## Mus musculus Sin3b – Paired amphipathic helix protein Sin3b [Q62141]

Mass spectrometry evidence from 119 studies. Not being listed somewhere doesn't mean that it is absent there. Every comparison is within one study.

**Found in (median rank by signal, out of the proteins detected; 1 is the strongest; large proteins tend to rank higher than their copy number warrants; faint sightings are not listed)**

- primary myoblasts	no. 1100 of 6000 (1 study)
- ML-1 cells	no. 1700 of 7000 (1 study)
- lineage-negative bone marrow cells	no. 1400 of 4000 (1 study)
- lens fiber cells	no. 1100 of 2300 (1 study)
- cortical neurons (Mus musculus with West Nile virus)	no. 1700 of 4800 (1 study)
- E0771 cells	no. 2100 of 6000 (1 study)
- embryo head	no. 2900 of 7400 (1 study)
- spermatocytes	no. 2900 of 7000 (1 study)
- activated B cells	no. 3200 of 7800 (2 studies, 2400 to 3900)
- forebrain excitatory neurons	no. 2500 of 4700 (1 study)
- cardiac outflow tract	no. 2900 of 6200 (1 study)
- naive CD4+ T cells	no. 2400 of 4200 (2 studies, 2400 to 2500)
- γδT17 cells	no. 3000 of 6100 (1 study)
- MutuDC cells	no. 3300 of 6400 (1 study)
- embryonic cerebral cortex	no. 3000 of 5300 (1 study)
- glomeruli	no. 4100 of 9700 (1 study)
- marginal zone B cells	no. 3000 of 4900 (1 study)
- splenic marginal zone B cells	no. 3000 of 4900 (1 study)
- colon epithelium (Mus musculus with Citrobacter rodentium)	no. 3500 of 6300 (1 study)
- CD4+ T cells	no. 3700 of 7200 (2 studies, 3700 to 3800)
- spermatogonia	no. 3800 of 7300 (1 study)
- Th17 cells	no. 3500 of 6000 (1 study)
- B16-F10 cells	no. 3800 of 7400 (1 study)
- hepatoma cells	no. 4200 of 8600 (1 study)
- NIH-3T3 cells	no. 3600 of 6200 (2 studies, 3400 to 3800)
- mast cells	no. 3700 of 6600 (1 study)
- T cells	no. 3600 of 6100 (1 study)
- activated CD4+ T cells	no. 3200 of 4800 (1 study)
- embryonic stem cells	no. 3200 of 5000 (9 studies, middle half 3200 to 4100)
- lung tumor	no. 3100 of 4400 (1 study)
- retina	no. 3600 of 5800 (3 studies, 2900 to 4000)
- mini-oocytes	no. 3700 of 6000 (1 study)
- round spermatids	no. 4000 of 7000 (1 study)
- cerebral cortex	no. 4400 of 8600 (1 study)
- Hoxb8 progenitor cells	no. 3300 of 4800 (1 study)
- somites	no. 4200 of 7500 (1 study)
- pancreatic cancer cells	no. 4100 of 7100 (1 study)
- cortical neurons	no. 3900 of 6500 (4 studies, 1300 to 4100)
- neocortex	no. 3500 of 5100 (1 study)
- B cells	no. 4000 of 6800 (2 studies, 3800 to 4200)
- testis	no. 4400 of 7800 (4 studies, 1600 to 5500)
- MII oocytes	no. 3600 of 5200 (2 studies)
- cerebellum	no. 3900 of 6000 (2 studies, 3600 to 4100)
- microglia	no. 4200 of 7000 (3 studies, 3900 to 4200)
- cytotoxic T cells	no. 4100 of 6800 (2 studies, 3900 to 4300)
- CD8+ T cells	no. 4400 of 7700 (4 studies, 3600 to 5500)
- anterior presomitic mesoderm	no. 4400 of 7500 (1 study)
- fibroblasts	no. 4500 of 7900 (1 study)
- Th2 cells	no. 4300 of 7200 (2 studies, 4000 to 4700)
- posterior presomitic mesoderm	no. 4400 of 7400 (1 study)
- pluripotent stem cells	no. 4300 of 7000 (1 study)
- primary neurons	no. 4900 of 9200 (1 study)
- liver sinusoidal endothelial cells	no. 4100 of 6500 (1 study)
- spinal cord macrophages	no. 4700 of 8400 (1 study)
- MH22a cells	no. 4100 of 6300 (1 study)
- podocytes	no. 4500 of 7400 (1 study)
- IMG microglial cells	no. 4800 of 8100 (1 study)
- embryonic fibroblasts	no. 4600 of 7700 (7 studies, 3300 to 5300)
- striatum	no. 5000 of 8800 (1 study)
- spleen	no. 4600 of 7300 (2 studies, 3600 to 5600)
- kidney glomerulus	no. 5200 of 8800 (1 study)
- hippocampus	no. 4500 of 6500 (3 studies, 900 to 5300)
- brain	no. 5500 of 9400 (3 studies, 5300 to 5600)
- Neuro-2a cells	no. 4900 of 7200 (2 studies, 4700 to 5100)
- bone marrow-derived macrophages	no. 5400 of 7800 (1 study)
- kidney	no. 5700 of 8700 (2 studies, 4400 to 6900)
- lung	no. 5900 of 9400 (2 studies, 5200 to 6600)
- subcutaneous adipose tissue	no. 5800 of 8700 (1 study)
- visceral adipose tissue	no. 5800 of 8700 (1 study)
- thymus	no. 5500 of 8000 (1 study)
- liver	no. 6400 of 11000 (1 study)

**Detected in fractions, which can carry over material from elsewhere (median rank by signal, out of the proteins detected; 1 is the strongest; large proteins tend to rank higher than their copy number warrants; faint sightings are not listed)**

- forebrain excitatory neurons, nucleus	no. 320 of 2100 (1 study)
- brain, pericentric heterochromatin	no. 590 of 2800 (1 study)
- C2C12 cells, nucleus	no. 1600 of 5800 (1 study)
- embryonic stem cells, chromatin	no. 2000 of 7900 (1 study)

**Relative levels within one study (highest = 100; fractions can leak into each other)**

- fractions of neural stem cells: nucleus 100, whole 43, cytosol 29

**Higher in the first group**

- mouse embryonic stem cell-derived gastruloids; 48 h vs 0 h: 1.5× (n=3)
- whole lenses of postnatal day 1 C57BL/6J mice vs whole lenses of embryonic day 15.5 C57BL/6J mice; postnatal day 1 vs embryonic day 15.5, wild type: 2× (n=3)
- whole lenses of postnatal day 30 C57BL/6J mice vs whole lenses of postnatal day 1 C57BL/6J mice; postnatal day 30 vs postnatal day 1, wild type: 1.9× (n=3)
- liver of male C57BL/6 mice; CCl4 vs olive oil control: 1.3× (n=3)
- RAW264.7-Dox-Cas9 mouse macrophage cells with Cas9 induced by doxycycline; Psmb7 knockout vs ROSA control knockout, both stimulated with LPS: 2.1× (n=3)
- sorted male germ cells from mouse testis; round spermatids vs late diplotene spermatocytes: 2.5× (n=3)

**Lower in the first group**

- primary B cells from mouse lymph nodes, activated in culture; rapamycin vs no rapamycin, both with anti-IgM + anti-CD40 + IL-4: 2.6× (n=3)
- B cells purified from lymph nodes of adult C57BL/6 mice; anti-CD40 (40 h) vs naive: 1.8× (n=3)
- B cells purified from lymph nodes of adult C57BL/6 mice; anti-CD40 + IL-4 (40 h) vs naive: 1.6× (n=3)
- B cells purified from lymph nodes of adult C57BL/6 mice; anti-IgM (40 h) vs naive: 3.2× (n=3)
- B cells purified from lymph nodes of adult C57BL/6 mice; anti-IgM + anti-CD40 (40 h) vs naive: 2.5× (n=3); this study has 2 more such comparisons
- brain of C57BL/6J mice; 4 weeks vs 1 week of age: 1.6× (n=9)
- CD8+ T cells from wild-type mice; CD3/CD28 stimulation for 48 h vs not stimulated, Foxk1 knockout: 1.8× (n=4)
- mouse embryonic fibroblasts and early iPSC colonies during reprogramming with Yamanaka factors; day 3 vs day 0 of reprogramming, CYLD-deficient: 1.7× (n=3)
- mouse E14Tg2a embryonic stem cells; CHIR99021 only (PD0325901 withdrawn) for 1 day vs 2iL: 2.3× (n=3)
- cultured primary mouse mast cells; IgE and IL-4 vs untreated: 1.7× (n=4)
- cultured primary mouse mast cells; IgE and IL-33 vs untreated: 1.9× (n=4)
- cultured primary mouse mast cells; IL-4 and IL-33 vs untreated: 1.9× (n=4)
- cultured primary mouse mast cells; IgE, IL-4 and IL-33 vs untreated: 2.6× (n=4)
- sorted male germ cells from mouse testis; early diplotene vs late pachytene spermatocytes: 1.9× (n=3)

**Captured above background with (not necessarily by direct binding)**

- anti-FLAG pull-downs from mouse embryonic fibroblasts; HDAC1-FLAG pull-down vs control pull-down: quantified only in HDAC1-FLAG (n=4)
- anti-TET1 ChIP-MS pull-downs from mouse embryonic stem cells grown in serum plus LIF; TET1 pull-down from wild-type cells vs Tet1 knockout cells: quantified only in wild type (n=3)
- immunoprecipitations from nuclear extracts of mouse E14 embryonic stem cells; anti-SUZ12 IP vs IgG control IP: quantified only in SUZ12 WT (n=3)
- immunoprecipitations from nuclear extracts of mouse E14 embryonic stem cells; anti-JARID2 IP vs IgG control IP: quantified only in JARID2 WT (n=3)
- anti-FLAG pull-downs from Hdac1/2 double-knockout mouse embryonic stem cells; wild-type HDAC1-Flag pull-down vs no-rescue control pull-down: quantified only in HDAC1 WT (n=4)
- immunoprecipitates from liver nuclear extracts of mice; anti-PER2 immunoprecipitation vs IgG control, wild-type extract: quantified only in PER2 IP wild-type (n=2)
- immunoprecipitates from liver nuclear extracts of mice; anti-PER2 immunoprecipitation from wild-type vs Per1/2 knockout extract: 7.5× (n=2)

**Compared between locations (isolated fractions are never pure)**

- mouse neural stem cells; nucleus vs whole cell input: 2.2× higher (n=4)
- mouse neural stem cells; nucleus vs cytosol: 3.1× higher (n=4)

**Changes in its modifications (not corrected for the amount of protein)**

- S667 and/or S670 phosphorylation (Q62141): mouse Ba/F3 pro-B cells expressing JAK2; ruxolitinib and EPO vs EPO alone, wild-type JAK2: 1.6× higher (n=4)
- S667 and/or S670 phosphorylation (Q62141): mouse Ba/F3 pro-B cells expressing JAK2 V617F; Ybx1 shRNA knockdown vs non-targeting shRNA: 1.8× higher (n=4)
- S680 phosphorylation (Q62141): hippocampus of adult male C57BL/6N mice; pilocarpine-induced status epilepticus vs mock treatment, both 4 h after, diazepam given to both: 1.3× higher (n=4)
- S698 phosphorylation (Q62141): mouse Ba/F3 cells expressing FLT3-ITD with the insertion in the juxtamembrane domain; quizartinib (24 h) vs untreated: 1.5× higher (n=4)